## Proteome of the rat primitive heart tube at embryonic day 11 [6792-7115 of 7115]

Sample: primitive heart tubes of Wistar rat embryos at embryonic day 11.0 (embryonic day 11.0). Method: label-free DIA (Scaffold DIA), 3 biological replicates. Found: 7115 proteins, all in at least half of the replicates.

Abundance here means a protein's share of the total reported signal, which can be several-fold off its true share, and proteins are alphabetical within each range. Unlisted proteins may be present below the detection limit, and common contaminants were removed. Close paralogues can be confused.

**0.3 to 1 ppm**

* Acvr2b
* Adamts9
* Ap5z1
* Aspg
* B3galnt2
* Bbs2
* Bdh1
* Bdp1
* Bola3
* Bora
* Btbd9
* Cacna1h
* Ccdc92
* Cdk10
* Cep72
* Cfap410
* Cnnm2
* Commd6
* Cop1
* Cpxm1
* Cramp1
* Dclk2
* Dnaaf2
* Dnmt3l
* Dph1
* Dusp6
* Dync2li1
* E2f6
* Efemp1
* Egfr
* Elane
* Entpd4
* Epg5
* F1M2M6 – NTF2 domain-containing protein
* Fam118b
* Fam177a1
* Fbxl3
* Flrt2
* Frmd8
* Fzd7
* Gnptg
* Gsdme
* Ift43
* Igdcc3
* Il17rd
* Ino80
* Itgb3bp
* Itpr3
* Klc3
* Lbh
* Lgals9
* LOC100910275
* LOC102551539
* Lrch1
* Lrig1
* M0RAB8 – Ig-like domain-containing protein
* Maml1
* Map2
* Mastl
* Mblac2
* Mis18a
* Mrpl20
* Mrpl30
* Myocd
* Mysm1
* Nab1
* Nfatc2ip
* Nfatc3
* Nhlrc3
* Notch3
* Optn
* Pard6g
* Pcsk6
* Pcsk9
* Pex7
* Pign
* Pnma2
* Pop5
* Ppl
* Ppm1h
* Ppp2r3b
* Ppt1
* Ptp4a1
* Pxk
* Rapgef2
* RGD1310951
* Rnase4
* Rpain
* Rrp36
* S100pbp
* Saal1
* Scarf2
* Setd1b
* Sh3bp5l
* Sidt2
* Slc12a9
* Slx4
* Smoc2
* Smurf2
* Soat1
* Sox5
* Spp1
* Sqor
* Stk16
* Susd2
* Tada2b
* Tdrkh
* Tead1
* Tfb1m
* Tgfb1
* Them6
* Thnsl1
* Tnks
* Top1mt
* Traf3ip1
* Traip
* Trim21
* Trmt44
* Ubxn2b
* Usp54
* Usp6nl
* Vav3
* Zbtb21
* Zfp182
* Zfp446
* Zfp623
* Zfp64
* Zfp799
* Zfp869
* Zfp878
* Zfp933
* Znf260
* Zrsr2

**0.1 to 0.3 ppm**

* AABR07048397.1
* Acot1
* Acvr1b
* Ahcyl2
* Ankrd27
* Ap4b1
* Ap4e1
* Aqp5
* Arf2
* Asxl1
* B3galnt1
* Bdh2
* Bpifb9
* Btg1
* C4b
* Ccnl1
* Ccnl2
* Ccny
* Cdc6
* Cdc7
* Cenpj
* Cenpt
* Cenpv
* Cldnd1
* Clmn
* Cntrl
* Col11a1
* Col22a1
* Cpne2
* Creb3l2
* Dact1
* Dcn
* Dcun1d4
* Depdc1b
* Deptor
* Dlc1
* Dmtf1
* Dync2h1
* E2f5
* Echdc2
* Eepd1
* Efcab7
* Ets1
* Fam172a
* Fbxo45
* Fermt1
* Fgd1
* Fkbpl
* Fndc3c1
* Folr1
* Foxc1
* Gfod2
* Gmcl1
* Gnb3
* Gstt3
* Gtdc1
* Heg1
* Hmcn1
* Hmgn2
* Hrob
* Igsf8
* Ing1
* Iqce
* Kctd2
* Kpna5
* Ldlrap1
* Lin37
* LOC100362819
* LOC100910755
* LOC100912478
* LOC102556347
* LOC690035
* Lrch2
* Lrig2
* Lrp12
* Lztr1
* M0R6B4 – 60S ribosomal protein L9
* M0RA79 – Ig-like domain-containing protein
* Man2a2
* Mast2
* Mbl2
* Med7
* Megf8
* Mgp
* Mindy4
* Mob3a
* Mrps31
* Mutyh
* Ndfip1
* Nek4
* Noa1
* Nphp3
* Nxf7
* Ofd1
* Ogn
* Olfml2a
* Pdss2
* Peli2
* Pi16
* Poli
* Polr2d
* Ptpn14
* Ptprd
* Pusl1
* Rab11fip2
* Resf1
* RGD1304624
* RGD1309730
* RGD1311575
* Rnf141
* Rnf146
* Rsrp1
* Rtkn
* Satb1
* Scly
* Sfmbt1
* Sh2d4a
* Sh3bp5
* Shb
* Slc25a28
* Slc25a29
* Slc6a6
* Snapc4
* Sox17
* Sprtn
* Srr
* Ssh2
* Stra6
* Syngr1
* Taf1b
* Taf1c
* Tbc1d25
* Tcf4
* Tet1
* Thap4
* Thbs3
* Tmem237
* Tmem44
* Tp53
* Tpp1
* Tpst2
* Trpm7
* Twnk
* Vezf1
* Vps37a
* Vps54
* Zbtb12
* Zbtb33
* Zc3h3
* Zcchc24
* Zfhx3
* Zfp105
* Zfp275
* Zfp277
* Zfp287
* Zfp61
* Zhx1
* Znf513

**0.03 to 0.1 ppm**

| gene name | description |
| --- | --- |
| Aggf1 | Angiogenic factor with G patch and FHA domains 1 |
| Atp9b | Probable phospholipid-transporting ATPase IIB |
| Bicd1 | BICD cargo adaptor 1 |
| Cbr3 | Carbonyl reductase [NADPH] 3 |
| Cep83 | Centrosomal protein of 83 kDa |
| Dzip1l | Cilium assembly protein DZIP1L |
| ENSRNOG00000066380 | Ig-like domain-containing protein |
| Epop | Elongin BC and polycomb repressive complex 2-associated protein |
| F1LXA1 | Uncharacterized protein |
| Foxo1 | Forkhead box protein O1 |
| Helz2 | Helicase with zinc finger 2 |
| Ina | Alpha-internexin |
| Itgb2 | Integrin beta |
| Kifc3 | Kinesin-like protein |
| LOC120101714 | Glyceraldehyde-3-phosphate dehydrogenase |
| Mpg | DNA-3-methyladenine glycosylase |
| Pfkfb4 | 6-phosphofructo-2-kinase/fructose-2,6-bisphosphatase 4 |
| Prmt8 | Protein arginine methyltransferase 8 |
| Q6AXP1 | Uncharacterized protein C19orf44 homolog |
| RGD1306271 | Similar to KIAA1549 protein |
| RGD1561662 | Similar to AI661453 protein |
| Rps2-ps42 | 40S ribosomal protein S2 |
| Rraga | Ras-related GTP-binding protein A |
| RT1-A1 | RT1 class Ia, locus A1 |
| Slc4a4 | Electrogenic sodium bicarbonate cotransporter 1 |
| Spidr | RGD1566036 protein |
| Tfe3 | Transcription factor-binding to IGHM enhancer 3 |
| Zfp507 | Zinc finger protein 507 |
| Znf660 | Zinc finger protein 660 |

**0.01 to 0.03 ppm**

* Ddx58
* Snapc2
* Usp45
* Zfp873